**VIT_11s0016g03440 – lactoylglutathione lyase in Vitis vinifera**

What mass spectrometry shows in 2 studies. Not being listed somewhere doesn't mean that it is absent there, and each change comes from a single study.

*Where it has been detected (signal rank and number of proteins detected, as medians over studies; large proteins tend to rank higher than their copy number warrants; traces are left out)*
leaf	#250 of 2900 (1 study)
leaf (Vitis vinifera with Grapevine red blotch virus)	#260 of 3000 (1 study)
young leaf	#410 of 2400 (1 study)
young leaf (Vitis vinifera with Grapevine red blotch virus)	#460 of 2400 (1 study)
berry mesocarp	#680 of 1400 (1 study)
leaf petiole	#1200 of 3900 (1 study)
leaf petiole (Vitis vinifera with Grapevine red blotch virus)	#1200 of 4000 (1 study)

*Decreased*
berry mesocarp of Niagara Rosada grapevine; veraison vs pre-veraison: 1.7x (n=3)
berry mesocarp of Niagara Rosada grapevine; post-veraison vs pre-veraison: 1.7x (n=3)